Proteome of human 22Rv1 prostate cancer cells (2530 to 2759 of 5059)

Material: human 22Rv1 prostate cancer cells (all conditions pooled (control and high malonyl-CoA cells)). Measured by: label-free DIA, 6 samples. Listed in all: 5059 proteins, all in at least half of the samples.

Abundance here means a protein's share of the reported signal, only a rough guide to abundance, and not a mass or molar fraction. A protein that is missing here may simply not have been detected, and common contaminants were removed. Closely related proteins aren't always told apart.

gene	accession	protein_name	share (ppm)
OXA1L	Q15070	Mitochondrial inner membrane protein OXA1L	42
SNCA	P37840	Alpha-synuclein	42
CDK2	P24941	Cyclin-dependent kinase 2	42
AGFG1	P52594	Arf-GAP domain and FG repeat-containing protein 1	42
PCYT2	Q99447	Ethanolamine-phosphate cytidylyltransferase	42
HIBCH	Q6NVY1	3-hydroxyisobutyryl-CoA hydrolase, mitochondrial	42
RRAS	P10301	Ras-related protein R-Ras	42
OSBPL10	Q9BXB5	Oxysterol-binding protein-related protein 10	42
SIGMAR1	Q99720	Sigma non-opioid intracellular receptor 1	42
NF1	P21359	Neurofibromin	42
LYPLA2	O95372	Acyl-protein thioesterase 2	42
CDH2	P19022	Cadherin-2	42
SORBS3	O60504	Vinexin	42
MEMO1	Q9Y316	Protein MEMO1	42
NDUFS6	O75380	NADH dehydrogenase [ubiquinone] iron-sulfur protein 6, mitochondrial	42
PREB	Q9HCU5	Guanine nucleotide-exchange factor SEC12	42
UAP1L1	Q3KQV9	UDP-N-acetylhexosamine pyrophosphorylase-like protein 1	42
ENG	P17813	Endoglin	41
RICTOR	Q6R327	Rapamycin-insensitive companion of mTOR	41
DRG2	P55039	Developmentally-regulated GTP-binding protein 2	41
LARP4	Q71RC2	La-related protein 4	41
PRMT7	Q9NVM4	Protein arginine N-methyltransferase 7	41
DCAF13	Q9NV06	DDB1- and CUL4-associated factor 13	41
RAB18	Q9NP72	Ras-related protein Rab-18	41
DDX10	Q13206	Probable ATP-dependent RNA helicase DDX10	41
DAP	P51397	Death-associated protein 1	41
LCLAT1	Q6UWP7	Lysocardiolipin acyltransferase 1	41
NCKIPSD	Q9NZQ3	NCK-interacting protein with SH3 domain	41
MBD3	O95983	Methyl-CpG-binding domain protein 3	41
HMBS	P08397	Porphobilinogen deaminase	41
HMGCS1	Q01581	Hydroxymethylglutaryl-CoA synthase, cytoplasmic	41
COG1	Q8WTW3	Conserved oligomeric Golgi complex subunit 1	41
NTPCR	Q9BSD7	Cancer-related nucleoside-triphosphatase	41
NDUFS4	O43181	NADH dehydrogenase [ubiquinone] iron-sulfur protein 4, mitochondrial	41
PI4K2A	Q9BTU6	Phosphatidylinositol 4-kinase type 2-alpha	41
LAMC1	P11047	Laminin subunit gamma-1	41
HERC1	Q15751	Probable E3 ubiquitin-protein ligase HERC1	41
NGDN	Q8NEJ9	Neuroguidin	41
SREK1	Q8WXA9	Splicing regulatory glutamine/lysine-rich protein 1	41
VBP1	P61758	Prefoldin subunit 3	41
UBE4A	Q14139	Ubiquitin conjugation factor E4 A	41
DUS1L	Q6P1R4	tRNA-dihydrouridine(16/17) synthase [NAD(P)(+)]-like	41
MRPS28	Q9Y2Q9	Small ribosomal subunit protein bS1m	41
GNG5/GNG5B	P63218	Guanine nucleotide-binding protein G(I)/G(S)/G(O) subunit gamma-5	41
SLC39A7	Q92504	Zinc transporter SLC39A7	41
CUL5	Q93034	Cullin-5	41
LYPLA1	O75608	Acyl-protein thioesterase 1	40
GK/GK3	P32189	Glycerol kinase	40
RPAP3	Q9H6T3	RNA polymerase II-associated protein 3	40
GNL1	P36915	Guanine nucleotide-binding protein-like 1	40
CRNKL1	Q9BZJ0	Crooked neck-like protein 1	40
NDUFA6	P56556	NADH dehydrogenase [ubiquinone] 1 alpha subcomplex subunit 6	40
ACAD11	Q709F0	Acyl-CoA dehydrogenase family member 11	40
TDP2	O95551	Tyrosyl-DNA phosphodiesterase 2	40
ANKFY1	Q9P2R3	Rabankyrin-5	40
TXLNG	Q9NUQ3	Gamma-taxilin	40
TJP2	Q9UDY2	Tight junction protein 2	40
CMC2	Q9NRP2	COX assembly mitochondrial protein 2 homolog	40
FLOT2	Q14254	Flotillin-2	40
NNMT	P40261	Nicotinamide N-methyltransferase	40
BAIAP2L1	Q9UHR4	BAR/IMD domain-containing adapter protein 2-like 1	40
WRNIP1	Q96S55	ATPase WRNIP1	40
MYCBP	Q99417	c-Myc-binding protein	40
ERGIC3	Q9Y282	Endoplasmic reticulum-Golgi intermediate compartment protein 3	40
ERCC5	P28715	DNA excision repair protein ERCC-5	40
CBX8	Q9HC52	Chromobox protein homolog 8	40
HTRA2	O43464	Serine protease HTRA2, mitochondrial	40
ACBD5	Q5T8D3	Acyl-CoA-binding domain-containing protein 5	40
TRIO	O75962	Triple functional domain protein	40
RBX1	P62877	E3 ubiquitin-protein ligase RBX1	40
ASMTL	O95671	Probable bifunctional dTTP/UTP pyrophosphatase/methyltransferase protein	40
ZW10	O43264	Centromere/kinetochore protein zw10 homolog	40
CFL2	Q9Y281	Cofilin-2	39
TBCD	Q9BTW9	Tubulin-specific chaperone D	39
SAAL1	Q96ER3	Protein SAAL1	39
GTF3C2	Q8WUA4	General transcription factor 3C polypeptide 2	39
CHST13	Q8NET6	Carbohydrate sulfotransferase 13	39
CLNS1A	P54105	Methylosome subunit pICln	39
SNX3	O60493	Sorting nexin-3	39
TRIR	Q9BQ61	Telomerase RNA component interacting RNase	39
GGCT	O75223	Gamma-glutamylcyclotransferase	39
CCDC137	Q6PK04	Coiled-coil domain-containing protein 137	39
NPEPL1	Q8NDH3	Probable aminopeptidase NPEPL1	39
TAMM41	Q96BW9	Phosphatidate cytidylyltransferase, mitochondrial	39
ZC3HC1	Q86WB0	Zinc finger C3HC-type protein 1	39
PCCA	P05165	Propionyl-CoA carboxylase alpha chain, mitochondrial	39
TRAM1	Q15629	Translocating chain-associated membrane protein 1	39
SRSF11	Q05519	Serine/arginine-rich splicing factor 11	39
BCKDHA	P12694	2-oxoisovalerate dehydrogenase subunit alpha, mitochondrial	39
H1-4	P10412	Histone H1.4	39
GDI1	P31150	Rab GDP dissociation inhibitor alpha	39
KDSR	Q06136	3-ketodihydrosphingosine reductase	39
MTRR	Q9UBK8	Methionine synthase reductase	39
COL5A1	P20908	Collagen alpha-1(V) chain	39
RBM7	Q9Y580	RNA-binding protein 7	39
NDUFA7	O95182	NADH dehydrogenase [ubiquinone] 1 alpha subcomplex subunit 7	39
LSM8	O95777	U6 snRNA-associated Sm-like protein LSm8	39
SCARB2	Q14108	Lysosome membrane protein 2	39
TPMT	P51580	Thiopurine S-methyltransferase	39
SLC1A5	Q15758	Neutral amino acid transporter B(0)	39
CLASP2	O75122	CLIP-associating protein 2	39
DDI2	Q5TDH0	Protein DDI1 homolog 2	39
RELA	Q04206	Transcription factor p65	39
OCIAD1	Q9NX40	OCIA domain-containing protein 1	39
GALK1	P51570	Galactokinase	39
MT-ND5	P03915	NADH-ubiquinone oxidoreductase chain 5	39
PTPRF	P10586	Receptor-type tyrosine-protein phosphatase F	39
MRPS11	P82912	Small ribosomal subunit protein uS11m	39
PREPL	Q4J6C6	Prolyl endopeptidase-like	38
DPP7	Q9UHL4	Dipeptidyl peptidase 2	38
UTP11	Q9Y3A2	Probable U3 small nucleolar RNA-associated protein 11	38
SYAP1	Q96A49	Synapse-associated protein 1	38
SIRT1	Q96EB6	NAD-dependent protein deacetylase sirtuin-1	38
EHMT2	Q96KQ7	Histone-lysine N-methyltransferase EHMT2	38
CDK6	Q00534	Cyclin-dependent kinase 6	38
FBXO22	Q8NEZ5	F-box only protein 22	38
GTF3C3	Q9Y5Q9	General transcription factor 3C polypeptide 3	38
FAM3C	Q92520	Protein FAM3C	38
LRBA	P50851	Lipopolysaccharide-responsive and beige-like anchor protein	38
DHX57	Q6P158	Putative ATP-dependent RNA helicase DHX57	38
AARS2	Q5JTZ9	Alanine--tRNA ligase, mitochondrial	38
SIPA1	Q96FS4	Signal-induced proliferation-associated protein 1	38
CA5B	Q9Y2D0	Carbonic anhydrase 5B, mitochondrial	38
RPP30	P78346	Ribonuclease P protein subunit p30	38
INTS13	Q9NVM9	Integrator complex subunit 13	38
RNMT	O43148	mRNA cap guanine-N(7) methyltransferase	38
COBL	O75128	Protein cordon-bleu	38
POLR2E	P19388	DNA-directed RNA polymerases I, II, and III subunit RPABC1	38
PDP1	Q9P0J1	[Pyruvate dehydrogenase [acetyl-transferring]]-phosphatase 1, mitochondrial	38
KNTC1	P50748	Kinetochore-associated protein 1	38
RAB3GAP1	Q15042	Rab3 GTPase-activating protein catalytic subunit	38
GGT1	P19440	Glutathione hydrolase 1 proenzyme	38
RTF2	Q9BY42	Replication termination factor 2	38
NEXN	Q0ZGT2	Nexilin	38
ALKBH5	Q6P6C2	RNA demethylase ALKBH5	38
EXOSC2	Q13868	Exosome complex component RRP4	38
POLR3C	Q9BUI4	DNA-directed RNA polymerase III subunit RPC3	38
CUTC	Q9NTM9	Copper homeostasis protein cutC homolog	38
BUD31	P41223	Protein BUD31 homolog	38
DDRGK1	Q96HY6	DDRGK domain-containing protein 1	38
CNPY3	Q9BT09	Protein canopy homolog 3	38
TAPBP	O15533	Tapasin	38
WDR4	P57081	tRNA (guanine-N(7)-)-methyltransferase non-catalytic subunit WDR4	38
SEC24D	O94855	Protein transport protein Sec24D	38
AGTRAP	Q6RW13	Type-1 angiotensin II receptor-associated protein	37
WDR82	Q6UXN9	WD repeat-containing protein 82	37
DNMBP	Q6XZF7	Dynamin-binding protein	37
PSMB8	P28062	Proteasome subunit beta type-8	37
PPT2	Q9UMR5	Lysosomal thioesterase PPT2	37
MRPL27	Q9P0M9	Large ribosomal subunit protein bL27m	37
LRRFIP2	Q9Y608	Leucine-rich repeat flightless-interacting protein 2	37
TMEM201	Q5SNT2	Transmembrane protein 201	37
VPS33B	Q9H267	Vacuolar protein sorting-associated protein 33B	37
UBA5	Q9GZZ9	Ubiquitin-like modifier-activating enzyme 5	37
ARPC5L	Q9BPX5	Actin-related protein 2/3 complex subunit 5-like protein	37
VAMP8	Q9BV40	Vesicle-associated membrane protein 8	37
RCC1L	Q96I51	RCC1-like G exchanging factor-like protein	37
MBD2	Q9UBB5	Methyl-CpG-binding domain protein 2	37
COG7	P83436	Conserved oligomeric Golgi complex subunit 7	37
GINS3	Q9BRX5	DNA replication complex GINS protein PSF3	37
OXSM	Q9NWU1	3-oxoacyl-[acyl-carrier-protein] synthase, mitochondrial	37
FTL	P02792	Ferritin light chain	37
PXDN	Q92626	Peroxidasin homolog	37
NCOR1	O75376	Nuclear receptor corepressor 1	37
CMSS1	Q9BQ75	Protein CMSS1	37
FLAD1	Q8NFF5	FAD synthase	37
ZNF148	Q9UQR1	Zinc finger protein 148	37
MT-CO1	P00395	Cytochrome c oxidase subunit 1	37
VEZF1	Q14119	Vascular endothelial zinc finger 1	37
MRPS24	Q96EL2	Small ribosomal subunit protein uS3m	37
PODXL2	Q9NZ53	Podocalyxin-like protein 2	37
INTS1	Q8N201	Integrator complex subunit 1	37
HMG20B	Q9P0W2	SWI/SNF-related matrix-associated actin-dependent regulator of chromatin subfamily E member 1-related	37
ITGA6	P23229	Integrin alpha-6	37
ADGRF5	Q8IZF2	Adhesion G protein-coupled receptor F5	37
NOSIP	Q9Y314	Nitric oxide synthase-interacting protein	37
SH2D4A	Q9H788	SH2 domain-containing protein 4A	37
CHP1	Q99653	Calcineurin B homologous protein 1	37
CD63	P08962	CD63 antigen	37
ARF6	P62330	ADP-ribosylation factor 6	37
MMGT1	Q8N4V1	ER membrane protein complex subunit 5	37
ALG8	Q9BVK2	Dolichyl pyrophosphate Glc1Man9GlcNAc2 alpha-1,3-glucosyltransferase	37
MPZL1	O95297	Myelin protein zero-like protein 1	37
TACC1	O75410	Transforming acidic coiled-coil-containing protein 1	37
DNAJC5	Q9H3Z4	DnaJ homolog subfamily C member 5	36
PYCR3	Q53H96	Pyrroline-5-carboxylate reductase 3	36
DIMT1	Q9UNQ2	Dimethyladenosine transferase	36
TATDN1	Q6P1N9	Deoxyribonuclease TATDN1	36
GLA	P06280	Alpha-galactosidase A	36
ADARB1	P78563	Double-stranded RNA-specific editase 1	36
BCAP29	Q9UHQ4	B-cell receptor-associated protein 29	36
GFM2	Q969S9	Ribosome-releasing factor 2, mitochondrial	36
MICU1	Q9BPX6	Calcium uptake protein 1, mitochondrial	36
MAVS	Q7Z434	Mitochondrial antiviral-signaling protein	36
EEF1E1	O43324	Eukaryotic translation elongation factor 1 epsilon-1	36
CCNH	P51946	Cyclin-H	36
MRPL49	Q13405	Large ribosomal subunit protein mL49	36
UQCC1	Q9NVA1	Ubiquinol-cytochrome c reductase complex assembly factor 1	36
ZNF346	Q9UL40	Zinc finger protein 346	36
PBK	Q96KB5	Lymphokine-activated killer T-cell-originated protein kinase	36
PPP3CA/PPP3CB	Q08209	Protein phosphatase 3 catalytic subunit alpha	36
RNASEH2B	Q5TBB1	Ribonuclease H2 subunit B	36
TBCB	Q99426	Tubulin-folding cofactor B	36
KHDC4	Q7Z7F0	KH homology domain-containing protein 4	36
NACC1	Q96RE7	Nucleus accumbens-associated protein 1	36
CARMIL1	Q5VZK9	F-actin-uncapping protein LRRC16A	36
SNX27	Q96L92	Sorting nexin-27	36
MRPS14	O60783	Small ribosomal subunit protein uS14m	36
PIP5K1A	Q99755	Phosphatidylinositol 4-phosphate 5-kinase type-1 alpha	36
DPP9	Q86TI2	Dipeptidyl peptidase 9	36
MRPS25	P82663	Small ribosomal subunit protein mS25	36
NUMB	P49757	Protein numb homolog	36
CMC1	Q7Z7K0	COX assembly mitochondrial protein homolog	35
RRP7A	Q9Y3A4	Ribosomal RNA-processing protein 7 homolog A	35
EIF4E2	O60573	Eukaryotic translation initiation factor 4E type 2	35
ANKRD13D	Q6ZTN6	Ankyrin repeat domain-containing protein 13D	35
INTS14	Q96SY0	Integrator complex subunit 14	35
ZMYND8	Q9ULU4	MYND-type zinc finger-containing chromatin reader ZMYND8	35
MAZ	P56270	Myc-associated zinc finger protein	35
MLLT1	Q03111	Protein ENL	35
FANCI	Q9NVI1	Fanconi anemia group I protein	35
NT5C3A	Q9H0P0	Cytosolic 5'-nucleotidase 3A	35
YTHDC2	Q9H6S0	3'-5' RNA helicase YTHDC2	35
RMDN3	Q96TC7	Regulator of microtubule dynamics protein 3	35
MARK2	Q7KZI7	Serine/threonine-protein kinase MARK2	35
PWP1	Q13610	Periodic tryptophan protein 1 homolog	35
SLC1A4	P43007	Neutral amino acid transporter A	35
AK3	Q9UIJ7	GTP:AMP phosphotransferase AK3, mitochondrial	35
TUBGCP4	Q9UGJ1	Gamma-tubulin complex component 4	35
SELENOF	O60613	Selenoprotein F	35